# TRIP11 (GRIP domain-containing protein) in Gallus gallus

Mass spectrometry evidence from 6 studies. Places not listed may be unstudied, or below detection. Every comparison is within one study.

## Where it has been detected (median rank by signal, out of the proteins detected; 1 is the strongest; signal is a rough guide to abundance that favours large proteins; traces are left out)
- embryonic fibroblasts [no. 1500 of 2300 (1 study)]
- bursa of Fabricius (Gallus gallus with Reticuloendotheliosis virus) [no. 2800 of 5600 (1 study)]
- DT40 cells [no. 3200 of 6100 (1 study)]
- midbrain [no. 3700 of 5800 (1 study)]
- chondrogenic micromass culture [no. 4100 of 5900 (1 study)]

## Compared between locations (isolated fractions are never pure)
- migrasomes (collagen) vs cell body, in Gallus gallus embryo cells: 2.4x lower (n=3)
- migrasomes (trypsin) vs cell body, in Gallus gallus embryo cells: 2.5x lower (n=2)